**Neurospora crassa nicotinate phosphoribosyltransferase (nic-6)**

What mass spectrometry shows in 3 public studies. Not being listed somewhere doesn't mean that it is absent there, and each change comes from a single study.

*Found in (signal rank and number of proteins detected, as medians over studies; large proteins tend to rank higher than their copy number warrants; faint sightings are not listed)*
- mycelium — rank 720 of 3600 (1 study)
- conidia — rank 780 of 3600 (1 study)
- cultured cells — rank 980 of 3200 (2 studies, 720 to 1200)